## Sus scrofa WDR11 WD repeat domain 11 [A0A5G2QMU0]

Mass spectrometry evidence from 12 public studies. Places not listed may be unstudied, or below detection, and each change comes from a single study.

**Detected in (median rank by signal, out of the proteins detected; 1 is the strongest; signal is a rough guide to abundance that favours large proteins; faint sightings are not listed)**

• peripheral blood mononuclear cells  no. 520 of 2800 (1 study)
• pituitary gland  no. 2600 of 6400 (1 study)
• ileum  no. 1900 of 3300 (1 study)
• caudate nucleus  no. 2600 of 5100 (1 study)
• pancreatic ductal organoids  no. 3400 of 8300 (1 study)
• granulosa cells  no. 2500 of 4300 (1 study)
• anterior pituitary cells  no. 3100 of 6400 (1 study)
• duodenum  no. 2300 of 3500 (1 study)
• endometrium  no. 3000 of 5100 (1 study)
• lung  no. 3000 of 4600 (1 study)
• lung  no. 3600 of 6100 (1 study)
• pancreas  no. 4400 of 6500 (2 studies, 4200 to 4700)